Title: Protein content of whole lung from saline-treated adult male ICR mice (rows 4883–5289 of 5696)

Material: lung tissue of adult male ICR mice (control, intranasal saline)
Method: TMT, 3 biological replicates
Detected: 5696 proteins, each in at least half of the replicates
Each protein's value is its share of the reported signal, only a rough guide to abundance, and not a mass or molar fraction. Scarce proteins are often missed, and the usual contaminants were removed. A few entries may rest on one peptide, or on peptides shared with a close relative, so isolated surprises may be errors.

4883. Mrpl28 Large ribosomal subunit protein bL28m	12 ppm
4884. Masp2 Mannan-binding lectin serine protease 2	12 ppm
4885. Actn2 Alpha-actinin-2	12 ppm
4886. Nr2f2 COUP transcription factor 2	12 ppm
4887. Pigr Polymeric immunoglobulin receptor	12 ppm
4888. Pfn2 Profilin-2	12 ppm
4889. Ehmt2 Histone-lysine N-methyltransferase EHMT2	12 ppm
4890. Pes1 Pescadillo homolog	12 ppm
4891. Elk4 ETS domain-containing protein Elk-4	12 ppm
4892. Hif1an Hypoxia-inducible factor 1-alpha inhibitor	12 ppm
4893. H2ac20 Histone H2A type 2-C	12 ppm
4894. Clic6 Chloride intracellular channel protein 6	12 ppm
4895. Rrad GTP-binding protein RAD	11 ppm
4896. Ints2 Integrator complex subunit 2	11 ppm
4897. Oxsm 3-oxoacyl-[acyl-carrier-protein] synthase, mitochondrial	11 ppm
4898. Thoc5 THO complex subunit 5 homolog	11 ppm
4899. Cwf19l1 CWF19-like protein 1	11 ppm
4900. Whr1 Winged helix repair factor 1	11 ppm
4901. Bag2 BAG family molecular chaperone regulator 2	11 ppm
4902. Wdr47 WD repeat-containing protein 47	11 ppm
4903. Bcas2 Pre-mRNA-splicing factor SPF27	11 ppm
4904. Sqstm1 Sequestosome-1	11 ppm
4905. Sik3 Serine/threonine-protein kinase SIK3	11 ppm
4906. Fxyd1 Phospholemman	11 ppm
4907. Hscb Iron-sulfur cluster co-chaperone protein HscB	11 ppm
4908. Irag1 Inositol 1,4,5-triphosphate receptor associated 1	11 ppm
4909. Tspan4 Tetraspanin-4	11 ppm
4910. Rpp30 Ribonuclease P protein subunit p30	11 ppm
4911. Pdk2 [Pyruvate dehydrogenase (acetyl-transferring)] kinase isozyme 2, mitochondrial	11 ppm
4912. Atp6v1g1 V-type proton ATPase subunit G 1	11 ppm
4913. Slc35e3 Solute carrier family 35 member E3	11 ppm
4914. Rabggtb Geranylgeranyl transferase type-2 subunit beta	11 ppm
4915. Znf706 Zinc finger protein 706	11 ppm
4916. Dstyk Dual serine/threonine and tyrosine protein kinase	11 ppm
4917. Ttc33 Tetratricopeptide repeat protein 33	11 ppm
4918. Rufy3 Protein RUFY3	11 ppm
4919. Fbxl8 F-box/LRR-repeat protein 8	11 ppm
4920. Sult1a1 Sulfotransferase 1A1	11 ppm
4921. Prorsd1 Prolyl-tRNA synthetase associated domain-containing protein 1	11 ppm
4922. Sft2d2 Vesicle transport protein SFT2B	11 ppm
4923. Mtss2 Protein MTSS 2	11 ppm
4924. Mta3 Metastasis-associated protein MTA3	11 ppm
4925. Vmp1 Vacuole membrane protein 1	11 ppm
4926. Lpar1 Lysophosphatidic acid receptor 1	11 ppm
4927. Ankrd26 Ankyrin repeat domain-containing protein 26	11 ppm
4928. Tnfaip8l3 Tumor necrosis factor alpha-induced protein 8-like protein 3	11 ppm
4929. Mmaa Methylmalonic aciduria type A homolog, mitochondrial	11 ppm
4930. Bnip1 Vesicle transport protein SEC20	11 ppm
4931. Asf1a Histone chaperone ASF1A	11 ppm
4932. Lamtor1 Ragulator complex protein LAMTOR1	11 ppm
4933. Aida Axin interactor, dorsalization-associated protein	11 ppm
4934. Yipf4 Protein YIPF4	11 ppm
4935. Aaas Aladin	11 ppm
4936. Ppip5k2 Inositol hexakisphosphate and diphosphoinositol-pentakisphosphate kinase 2	11 ppm
4937. Lss Lanosterol synthase	11 ppm
4938. Lzts1 Leucine zipper putative tumor suppressor 1	11 ppm
4939. Bloc1s1 Biogenesis of lysosome-related organelles complex 1 subunit 1	11 ppm
4940. Samd4a Protein Smaug homolog 1	11 ppm
4941. Proc Vitamin K-dependent protein C	11 ppm
4942. Phaf1 Phagosome assembly factor 1	11 ppm
4943. Emc6 ER membrane protein complex subunit 6	11 ppm
4944. Abhd17c Alpha/beta hydrolase domain-containing protein 17C	11 ppm
4945. Coa3 Cytochrome c oxidase assembly factor 3 homolog, mitochondrial	11 ppm
4946. Cog6 Conserved oligomeric Golgi complex subunit 6	11 ppm
4947. Smim13 Small integral membrane protein 13	11 ppm
4948. Pstpip2 Proline-serine-threonine phosphatase-interacting protein 2	10 ppm
4949. Isca2 Iron-sulfur cluster assembly 2 homolog, mitochondrial	10 ppm
4950. Cav3 Caveolin-3	10 ppm
4951. Txnl4a Thioredoxin-like protein 4A	10 ppm
4952. Cobl Protein cordon-bleu	10 ppm
4953. Bckdhb 2-oxoisovalerate dehydrogenase subunit beta, mitochondrial	10 ppm
4954. Ptdss2 Phosphatidylserine synthase 2	10 ppm
4955. Osbpl1a Oxysterol-binding protein-related protein 1	10 ppm
4956. Mrpl37 Large ribosomal subunit protein mL37	10 ppm
4957. Slc4a4 Electrogenic sodium bicarbonate cotransporter 1	10 ppm
4958. Rapgef2 Rap guanine nucleotide exchange factor 2	10 ppm
4959. Carnmt1 Carnosine N-methyltransferase	10 ppm
4960. Stx17 Syntaxin-17	10 ppm
4961. Zc3h13 Zinc finger CCCH domain-containing protein 13	10 ppm
4962. Ubr7 Putative E3 ubiquitin-protein ligase UBR7	10 ppm
4963. Papola Poly(A) polymerase alpha	10 ppm
4964. B3galt6 Beta-1,3-galactosyltransferase 6	10 ppm
4965. Phkb Phosphorylase b kinase regulatory subunit beta	10 ppm
4966. Kgd4 Alpha-ketoglutarate dehydrogenase component 4	10 ppm
4967. Ifit1 Antiviral innate immune response effector IFIT1	10 ppm
4968. Ube2j1 Ubiquitin-conjugating enzyme E2 J1	10 ppm
4969. Scgb3a2 Secretoglobin family 3A member 2	10 ppm
4970. Nefh Neurofilament heavy polypeptide	10 ppm
4971. Tmlhe Trimethyllysine dioxygenase, mitochondrial	10 ppm
4972. Uqcc1 Ubiquinol-cytochrome c reductase complex assembly factor 1	10 ppm
4973. Cnep1r1 Nuclear envelope phosphatase-regulatory subunit 1	10 ppm
4974. Q8K039 Uncharacterized protein KIAA1143 homolog	10 ppm
4975. Tlcd3a TLC domain-containing protein 3A	10 ppm
4976. Dmac1 Distal membrane-arm assembly complex protein 1	10 ppm
4977. Akap8l A-kinase anchor protein 8-like	10 ppm
4978. Mcemp1 Mast cell-expressed membrane protein 1	10 ppm
4979. Snx29 Sorting nexin-29	10 ppm
4980. Gpsm3 G-protein-signaling modulator 3	10 ppm
4981. Fes Tyrosine-protein kinase Fes/Fps	10 ppm
4982. Cnot11 CCR4-NOT transcription complex subunit 11	9.9 ppm
4983. Taf7 Transcription initiation factor TFIID subunit 7	9.9 ppm
4984. Glrx2 Glutaredoxin-2, mitochondrial	9.9 ppm
4985. Aftph Aftiphilin	9.9 ppm
4986. Flywch1 FLYWCH-type zinc finger-containing protein 1	9.9 ppm
4987. Chn2 Beta-chimaerin	9.9 ppm
4988. Znrd2 Protein ZNRD2	9.9 ppm
4989. Pdcl Phosducin-like protein	9.9 ppm
4990. Esrp2 Epithelial splicing regulatory protein 2	9.8 ppm
4991. Tanc2 Protein TANC2	9.8 ppm
4992. Dap3 Small ribosomal subunit protein mS29	9.8 ppm
4993. Golt1b Vesicle transport protein GOT1B	9.8 ppm
4994. Ubqln2 Ubiquilin-2	9.8 ppm
4995. Ift22 Intraflagellar transport protein 22 homolog	9.8 ppm
4996. Ldb3 LIM domain-binding protein 3	9.8 ppm
4997. Clp1 Polyribonucleotide 5'-hydroxyl-kinase Clp1	9.8 ppm
4998. Sdhaf2 Succinate dehydrogenase assembly factor 2, mitochondrial	9.8 ppm
4999. Mfap3 Microfibril-associated glycoprotein 3	9.7 ppm
5000. Gabpb2 GA-binding protein subunit beta-2	9.7 ppm
5001. Slc50a1 Sugar transporter SWEET1	9.7 ppm
5002. Rhbdf1 Inactive rhomboid protein 1	9.7 ppm
5003. Sh3gl2 Endophilin-A1	9.7 ppm
5004. Cyp2d11 Cytochrome P450 2D11	9.7 ppm
5005. Mtmr1 Phosphatidylinositol-3-phosphate phosphatase MTMR1	9.7 ppm
5006. Aktip AKT-interacting protein	9.7 ppm
5007. Msrb2 Methionine-R-sulfoxide reductase B2, mitochondrial	9.7 ppm
5008. Mup20 Major urinary protein 20	9.7 ppm
5009. Rnf121 E3 ubiquitin ligase Rnf121	9.7 ppm
5010. Cd302 CD302 antigen	9.6 ppm
5011. Amacr Alpha-methylacyl-CoA racemase	9.6 ppm
5012. Dus2 tRNA-dihydrouridine(20) synthase [NAD(P)+]-like	9.6 ppm
5013. Cfap36 Cilia- and flagella-associated protein 36	9.6 ppm
5014. Commd9 COMM domain-containing protein 9	9.6 ppm
5015. Arhgap8 Rho GTPase-activating protein 8	9.6 ppm
5016. Gramd4 GRAM domain-containing protein 4	9.5 ppm
5017. Txnl4b Thioredoxin-like protein 4B	9.5 ppm
5018. Aig1 Androgen-induced gene 1 protein	9.5 ppm
5019. Mkrn1 E3 ubiquitin-protein ligase makorin-1	9.5 ppm
5020. Ms4a1 B-lymphocyte antigen CD20	9.5 ppm
5021. Plxnc1 Plexin-C1	9.5 ppm
5022. Abca5 Cholesterol transporter ABCA5	9.5 ppm
5023. Gnl3 Guanine nucleotide-binding protein-like 3	9.5 ppm
5024. Lman2l VIP36-like protein	9.5 ppm
5025. Cfap298 Cilia- and flagella-associated protein 298	9.5 ppm
5026. Gga3 ADP-ribosylation factor-binding protein GGA3	9.4 ppm
5027. Jun Transcription factor Jun	9.4 ppm
5028. Zfand1 AN1-type zinc finger protein 1	9.4 ppm
5029. Fuca1 Tissue alpha-L-fucosidase	9.4 ppm
5030. Tubgcp2 Gamma-tubulin complex component 2	9.4 ppm
5031. Mtnd4 NADH-ubiquinone oxidoreductase chain 4	9.4 ppm
5032. Fut8 Alpha-(1,6)-fucosyltransferase	9.4 ppm
5033. Tmprss13 Transmembrane protease serine 13	9.4 ppm
5034. Card19 Caspase recruitment domain-containing protein 19	9.3 ppm
5035. Zfyve21 Zinc finger FYVE domain-containing protein 21	9.3 ppm
5036. Tfeb Transcription factor EB	9.3 ppm
5037. Lysmd2 LysM and putative peptidoglycan-binding domain-containing protein 2	9.3 ppm
5038. Pno1 RNA-binding protein PNO1	9.3 ppm
5039. Trit1 tRNA dimethylallyltransferase	9.3 ppm
5040. Nkx2-1 Homeobox protein Nkx-2.1	9.2 ppm
5041. Inpp5f Phosphatidylinositide phosphatase SAC2	9.2 ppm
5042. Nipal3 NIPA-like protein 3	9.2 ppm
5043. Ptpn18 Tyrosine-protein phosphatase non-receptor type 18	9.2 ppm
5044. Tmem88 Transmembrane protein 88	9.2 ppm
5045. Ssu72 RNA polymerase II subunit A C-terminal domain phosphatase SSU72	9.2 ppm
5046. Slc39a3 Zinc transporter ZIP3	9.2 ppm
5047. Rnps1 RNA-binding protein with serine-rich domain 1	9.2 ppm
5048. Psen1 Presenilin-1	9.2 ppm
5049. Pdpk1 3-phosphoinositide-dependent protein kinase 1	9.2 ppm
5050. Bloc1s4 Biogenesis of lysosome-related organelles complex 1 subunit 4	9.1 ppm
5051. Adgrl4 Adhesion G protein-coupled receptor L4	9.1 ppm
5052. Rabl3 Rab-like protein 3	9.1 ppm
5053. Itm2c Integral membrane protein 2C	9.1 ppm
5054. Nup37 Nucleoporin Nup37	9.1 ppm
5055. Ppp1r14b Protein phosphatase 1 regulatory subunit 14B	9 ppm
5056. Micos13 MICOS complex subunit MIC13	9 ppm
5057. Arhgap22 Rho GTPase-activating protein 22	9 ppm
5058. Adam15 Disintegrin and metalloproteinase domain-containing protein 15	9 ppm
5059. Ppcdc Phosphopantothenoylcysteine decarboxylase	9 ppm
5060. Plekha7 Pleckstrin homology domain-containing family A member 7	9 ppm
5061. Ccdc134 Coiled-coil domain-containing protein 134	9 ppm
5062. Ypel5 Protein yippee-like 5	9 ppm
5063. Tamalin General receptor for phosphoinositides 1-associated scaffold protein	8.9 ppm
5064. Esrp1 Epithelial splicing regulatory protein 1	8.9 ppm
5065. Rsph1 Radial spoke head 1 homolog	8.9 ppm
5066. Lsr Lipolysis-stimulated lipoprotein receptor	8.9 ppm
5067. Eps8 Epidermal growth factor receptor kinase substrate 8	8.8 ppm
5068. Eif4ebp2 Eukaryotic translation initiation factor 4E-binding protein 2	8.8 ppm
5069. Slpi Antileukoproteinase	8.8 ppm
5070. Mki67 Proliferation marker protein Ki-67	8.8 ppm
5071. Slc44a3 Choline transporter-like protein 3	8.8 ppm
5072. Nectin1 Nectin-1	8.8 ppm
5073. Jchain Immunoglobulin J chain	8.8 ppm
5074. Tead1 Transcriptional enhancer factor TEF-1	8.8 ppm
5075. Mlkl Mixed lineage kinase domain-like protein	8.8 ppm
5076. Zhx2 Zinc fingers and homeoboxes protein 2	8.7 ppm
5077. Taco1 Translational activator of cytochrome c oxidase 1	8.7 ppm
5078. Nop2 28S rRNA (cytosine-C(5))-methyltransferase	8.7 ppm
5079. Paxbp1 PAX3- and PAX7-binding protein 1	8.7 ppm
5080. Rnaseh2c Ribonuclease H2 subunit C	8.6 ppm
5081. IntS13 Integrator complex subunit 13	8.6 ppm
5082. Ddx50 ATP-dependent RNA helicase DDX50	8.6 ppm
5083. Nemp1 Nuclear envelope integral membrane protein 1	8.6 ppm
5084. Mier1 Mesoderm induction early response protein 1	8.6 ppm
5085. Crtc3 CREB-regulated transcription coactivator 3	8.6 ppm
5086. Khdrbs3 KH domain-containing, RNA-binding, signal transduction-associated protein 3	8.6 ppm
5087. Tpcn1 Two pore calcium channel protein 1	8.6 ppm
5088. Sh2d3c SH2 domain-containing protein 3C	8.6 ppm
5089. Fkbpl FK506-binding protein-like	8.6 ppm
5090. Etnk1 Ethanolamine kinase 1	8.6 ppm
5091. Parl Presenilin-associated rhomboid-like protein, mitochondrial	8.6 ppm
5092. Rgs19 Regulator of G-protein signaling 19	8.5 ppm
5093. Ifi30 Gamma-interferon-inducible lysosomal thiol reductase	8.5 ppm
5094. Hpf1 Histone PARylation factor 1	8.5 ppm
5095. Tspan6 Tetraspanin-6	8.5 ppm
5096. Rpp25l Ribonuclease P protein subunit p25-like protein	8.5 ppm
5097. Wdr41 WD repeat-containing protein 41	8.5 ppm
5098. Ciao1 Probable cytosolic iron-sulfur protein assembly protein CIAO1	8.5 ppm
5099. Msi1 RNA-binding protein Musashi homolog 1	8.5 ppm
5100. Fpr2 Formyl peptide receptor 2	8.5 ppm
5101. Egflam Pikachurin	8.5 ppm
5102. Gfer FAD-linked sulfhydryl oxidase ALR	8.5 ppm
5103. Gtf3c6 General transcription factor 3C polypeptide 6	8.5 ppm
5104. Wrnip1 ATPase WRNIP1	8.4 ppm
5105. Ppfibp2 Liprin-beta-2	8.4 ppm
5106. Kat7 Histone acetyltransferase KAT7	8.4 ppm
5107. Nmt2 Glycylpeptide N-tetradecanoyltransferase 2	8.4 ppm
5108. Gjc2 Gap junction gamma-2 protein	8.3 ppm
5109. Ctdp1 RNA polymerase II subunit A C-terminal domain phosphatase	8.3 ppm
5110. Prss8 Prostasin	8.3 ppm
5111. Retnla Resistin-like alpha	8.3 ppm
5112. Hmbox1 Homeobox-containing protein 1	8.3 ppm
5113. Leng8 Leukocyte receptor cluster member 8 homolog	8.3 ppm
5114. Cmc1 COX assembly mitochondrial protein homolog	8.3 ppm
5115. Dnajc9 DnaJ homolog subfamily C member 9	8.3 ppm
5116. Mmp23 Matrix metalloproteinase-23	8.2 ppm
5117. Tsc1 Hamartin	8.2 ppm
5118. Ppp4r2 Serine/threonine-protein phosphatase 4 regulatory subunit 2	8.2 ppm
5119. Dda1 DET1- and DDB1-associated protein 1	8.2 ppm
5120. Sfxn5 Sideroflexin-5	8.2 ppm
5121. Mrpl2 Large ribosomal subunit protein uL2m	8.2 ppm
5122. Plin1 Perilipin-1	8.2 ppm
5123. Snip1 Smad nuclear-interacting protein 1	8.2 ppm
5124. Alg11 GDP-Man:Man(3)GlcNAc(2)-PP-Dol alpha-1,2-mannosyltransferase	8.2 ppm
5125. Brcc3 Lys-63-specific deubiquitinase BRCC36	8.2 ppm
5126. Trim21 E3 ubiquitin-protein ligase TRIM21	8.1 ppm
5127. Gypa Glycophorin-A	8.1 ppm
5128. Fbxo3 F-box only protein 3	8.1 ppm
5129. Rnf11 RING finger protein 11	8.1 ppm
5130. Gnpnat1 Glucosamine 6-phosphate N-acetyltransferase	8.1 ppm
5131. Fxn Frataxin, mitochondrial	8.1 ppm
5132. Aspa Aspartoacylase	8.1 ppm
5133. Mgat2 Alpha-1,6-mannosyl-glycoprotein 2-beta-N-acetylglucosaminyltransferase	8.1 ppm
5134. Eml6 Echinoderm microtubule-associated protein-like 6	8.1 ppm
5135. Tmem163 Transmembrane protein 163	8.1 ppm
5136. Cap2 Adenylyl cyclase-associated protein 2	8 ppm
5137. Cpped1 Serine/threonine-protein phosphatase CPPED1	8 ppm
5138. Grk5 G protein-coupled receptor kinase 5	8 ppm
5139. Bckdk Branched-chain alpha-ketoacid dehydrogenase kinase	8 ppm
5140. Tp53rkb EKC/KEOPS complex subunit Tp53rkb	8 ppm
5141. Kyat3 Kynurenine--oxoglutarate transaminase 3	8 ppm
5142. Pithd1 PITH domain-containing protein 1	8 ppm
5143. Brd2 Bromodomain-containing protein 2	8 ppm
5144. Stk38l Serine/threonine-protein kinase 38-like	8 ppm
5145. Srl Sarcalumenin	8 ppm
5146. Ubp1 Upstream-binding protein 1	8 ppm
5147. Irf2bp1 Interferon regulatory factor 2-binding protein 1	7.9 ppm
5148. Mrpl3 Large ribosomal subunit protein uL3m	7.9 ppm
5149. Minpp1 Multiple inositol polyphosphate phosphatase 1	7.9 ppm
5150. Cd248 Endosialin	7.9 ppm
5151. Bysl Bystin	7.9 ppm
5152. Hps1 BLOC-3 complex member HPS1	7.9 ppm
5153. Uqcc3 Ubiquinol-cytochrome-c reductase complex assembly factor 3	7.9 ppm
5154. Slc17a5 Sialin	7.9 ppm
5155. Mrrf Ribosome-recycling factor, mitochondrial	7.8 ppm
5156. Rbm15b Putative RNA-binding protein 15B	7.8 ppm
5157. Supv3l1 ATP-dependent RNA helicase SUPV3L1, mitochondrial	7.8 ppm
5158. Cnot7 CCR4-NOT transcription complex subunit 7	7.8 ppm
5159. Tmem231 Transmembrane protein 231	7.8 ppm
5160. Acy3 N-acyl-aromatic-L-amino acid amidohydrolase (carboxylate-forming)	7.8 ppm
5161. Dars2 Aspartate--tRNA ligase, mitochondrial	7.7 ppm
5162. Slc39a6 Zinc transporter ZIP6	7.7 ppm
5163. Stard3nl STARD3 N-terminal-like protein	7.7 ppm
5164. Ube2q1 Ubiquitin-conjugating enzyme E2 Q1	7.7 ppm
5165. Agpat5 1-acyl-sn-glycerol-3-phosphate acyltransferase epsilon	7.7 ppm
5166. Tgfbr3 Transforming growth factor beta receptor type 3	7.7 ppm
5167. Dynlt1 Dynein light chain Tctex-type 1	7.7 ppm
5168. Scamp4 Secretory carrier-associated membrane protein 4	7.7 ppm
5169. Prkab2 5'-AMP-activated protein kinase subunit beta-2	7.7 ppm
5170. Fgfr1op2 FGFR1 oncogene partner 2 homolog	7.7 ppm
5171. Themis2 Protein THEMIS2	7.7 ppm
5172. Ctse Cathepsin E	7.7 ppm
5173. Tbl1xr1 F-box-like/WD repeat-containing protein TBL1XR1	7.7 ppm
5174. Pcbp3 Poly(rC)-binding protein 3	7.7 ppm
5175. Zhx3 Zinc fingers and homeoboxes protein 3	7.7 ppm
5176. Ttyh3 Protein tweety homolog 3	7.7 ppm
5177. Emc4 ER membrane protein complex subunit 4	7.7 ppm
5178. Rpf2 Ribosome production factor 2 homolog	7.6 ppm
5179. Cd274 Programmed cell death 1 ligand 1	7.6 ppm
5180. Pkig cAMP-dependent protein kinase inhibitor gamma	7.6 ppm
5181. Tomm22 Mitochondrial import receptor subunit TOM22 homolog	7.6 ppm
5182. Rbks Ribokinase	7.6 ppm
5183. Phospho1 Phosphoethanolamine/phosphocholine phosphatase	7.6 ppm
5184. Lurap1l Leucine rich adaptor protein 1-like	7.6 ppm
5185. Rbm46 Probable RNA-binding protein 46	7.6 ppm
5186. Oma1 Metalloendopeptidase OMA1, mitochondrial	7.6 ppm
5187. Sumf2 Inactive C-alpha-formylglycine-generating enzyme 2	7.6 ppm
5188. Insr Insulin receptor	7.6 ppm
5189. Tmem123 Porimin	7.6 ppm
5190. Foxp1 Forkhead box protein P1	7.6 ppm
5191. Tada3 Transcriptional adapter 3	7.5 ppm
5192. Pde12 2',5'-phosphodiesterase 12	7.5 ppm
5193. Uxt Protein UXT	7.5 ppm
5194. Rnf14 E3 ubiquitin-protein ligase RNF14	7.5 ppm
5195. Nfyc Nuclear transcription factor Y subunit gamma	7.5 ppm
5196. Slc7a10 Asc-type amino acid transporter 1	7.5 ppm
5197. Polb DNA polymerase beta	7.5 ppm
5198. Il18r1 Interleukin-18 receptor 1	7.5 ppm
5199. C5ar1 C5a anaphylatoxin chemotactic receptor 1	7.5 ppm
5200. Ubfd1 Ubiquitin domain-containing protein UBFD1	7.4 ppm
5201. Nup107 Nuclear pore complex protein Nup107	7.4 ppm
5202. Arb2a Cotranscriptional regulator ARB2A	7.4 ppm
5203. Nat10 RNA cytidine acetyltransferase	7.4 ppm
5204. Dtnbp1 Dysbindin	7.4 ppm
5205. Cldn13 Claudin-13	7.4 ppm
5206. Nubp2 Cytosolic Fe-S cluster assembly factor NUBP2	7.4 ppm
5207. Arhgap30 Rho GTPase-activating protein 30	7.4 ppm
5208. Adcy9 Adenylate cyclase type 9	7.4 ppm
5209. Inip SOSS complex subunit C	7.3 ppm
5210. Acad11 Acyl-CoA dehydrogenase family member 11	7.3 ppm
5211. Cbx7 Chromobox protein homolog 7	7.3 ppm
5212. Cstf1 Cleavage stimulation factor subunit 1	7.3 ppm
5213. Dok1 Docking protein 1	7.3 ppm
5214. Ddr2 Discoidin domain-containing receptor 2	7.3 ppm
5215. Stk11ip Serine/threonine-protein kinase 11-interacting protein	7.3 ppm
5216. Paqr4 Progestin and adipoQ receptor family member 4	7.3 ppm
5217. Deptor DEP domain-containing mTOR-interacting protein	7.3 ppm
5218. Adgrl3 Adhesion G protein-coupled receptor L3	7.3 ppm
5219. Nkg7 Protein NKG7	7.3 ppm
5220. Bcl2l2 Bcl-2-like protein 2	7.2 ppm
5221. Pam16 Mitochondrial import inner membrane translocase subunit TIM16	7.2 ppm
5222. Uhrf2 E3 ubiquitin-protein ligase UHRF2	7.2 ppm
5223. Nob1 RNA-binding protein NOB1	7.2 ppm
5224. Mrpl23 Large ribosomal subunit protein uL23m	7.2 ppm
5225. Trafd1 TRAF-type zinc finger domain-containing protein 1	7.2 ppm
5226. Ctnnal1 Alpha-catulin	7.1 ppm
5227. Esf1 ESF1 homolog	7.1 ppm
5228. Ccnk Cyclin-K	7 ppm
5229. Lmf1 Lipase maturation factor 1	7 ppm
5230. Pomp Proteasome maturation protein	7 ppm
5231. Crp C-reactive protein	7 ppm
5232. Abcc5 ATP-binding cassette sub-family C member 5	7 ppm
5233. Rab6b Ras-related protein Rab-6B	7 ppm
5234. Mospd1 Motile sperm domain-containing protein 1	7 ppm
5235. Pik3r6 Phosphoinositide 3-kinase regulatory subunit 6	7 ppm
5236. Mrpl38 Large ribosomal subunit protein mL38	7 ppm
5237. Exosc3 Exosome complex component RRP40	7 ppm
5238. Pja2 E3 ubiquitin-protein ligase Praja-2	7 ppm
5239. Calhm2 Calcium homeostasis modulator protein 2	7 ppm
5240. Tie1 Tyrosine-protein kinase receptor Tie-1	6.9 ppm
5241. Capn5 Calpain-5	6.9 ppm
5242. Trip4 Activating signal cointegrator 1	6.9 ppm
5243. Trarg1 Trafficking regulator of GLUT4 1	6.9 ppm
5244. Crbn Protein cereblon	6.9 ppm
5245. Slc35f6 Solute carrier family 35 member F6	6.9 ppm
5246. Nxn Nucleoredoxin	6.9 ppm
5247. Padi4 Protein-arginine deiminase type-4	6.9 ppm
5248. Dhx30 ATP-dependent RNA helicase DHX30	6.9 ppm
5249. Tmem160 Transmembrane protein 160	6.9 ppm
5250. Reg3b Regenerating islet-derived protein 3-beta	6.8 ppm
5251. Unk RING finger protein unkempt homolog	6.8 ppm
5252. Dusp22 Dual specificity protein phosphatase 22	6.8 ppm
5253. Cdc42se1 CDC42 small effector protein 1	6.8 ppm
5254. Dym Dymeclin	6.8 ppm
5255. P01637 Ig kappa chain V-V region T1	6.8 ppm
5256. Mcm7 DNA replication licensing factor MCM7	6.8 ppm
5257. H2-Q8 H-2 class I histocompatibility antigen, Q8 alpha chain	6.8 ppm
5258. Apbb1 Amyloid beta precursor protein binding family B member 1	6.8 ppm
5259. Tmem19 Transmembrane protein 19	6.8 ppm
5260. Txlng Gamma-taxilin	6.8 ppm
5261. Gtf2e1 General transcription factor IIE subunit 1	6.7 ppm
5262. Urm1 Ubiquitin-related modifier 1	6.7 ppm
5263. Odf2 Outer dense fiber protein 2	6.7 ppm
5264. Gfod1 Glucose-fructose oxidoreductase domain-containing protein 1	6.7 ppm
5265. Tbce Tubulin-specific chaperone E	6.7 ppm
5266. Trappc10 Trafficking protein particle complex subunit 10	6.7 ppm
5267. Thg1l Probable tRNA(His) guanylyltransferase	6.7 ppm
5268. Gon7 EKC/KEOPS complex subunit GON7	6.7 ppm
5269. Dnajc19 Mitochondrial import inner membrane translocase subunit TIM14	6.6 ppm
5270. Ndufa11 NADH dehydrogenase [ubiquinone] 1 alpha subcomplex subunit 11	6.6 ppm
5271. Egln1 Egl nine homolog 1	6.6 ppm
5272. C1galt1 Glycoprotein-N-acetylgalactosamine 3-beta-galactosyltransferase 1	6.6 ppm
5273. Qtrt1 Queuine tRNA-ribosyltransferase catalytic subunit 1	6.5 ppm
5274. Hmgn3 High mobility group nucleosome-binding domain-containing protein 3	6.5 ppm
5275. Lmbrd2 G-protein coupled receptor-associated protein LMBRD2	6.5 ppm
5276. Rapgef3 Rap guanine nucleotide exchange factor 3	6.5 ppm
5277. Utp14a U3 small nucleolar RNA-associated protein 14 homolog A	6.5 ppm
5278. Oas1a 2'-5'-oligoadenylate synthase 1A	6.5 ppm
5279. Rxra Retinoic acid receptor RXR-alpha	6.4 ppm
5280. Apba3 Amyloid-beta A4 precursor protein-binding family A member 3	6.4 ppm
5281. Sox18 Transcription factor SOX-18	6.4 ppm
5282. Slc7a6 Y+L amino acid transporter 2	6.4 ppm
5283. Tubal3 Tubulin alpha chain-like 3	6.4 ppm
5284. Pdk1 [Pyruvate dehydrogenase (acetyl-transferring)] kinase isozyme 1, mitochondrial	6.4 ppm
5285. Mturn Maturin	6.4 ppm
5286. Lrrc8b Volume-regulated anion channel subunit LRRC8B	6.4 ppm
5287. Fgd4 FYVE, RhoGEF and PH domain-containing protein 4	6.4 ppm
5288. Znf143 Zinc finger protein 143	6.4 ppm
5289. Mrpl48 Large ribosomal subunit protein mL48	6.4 ppm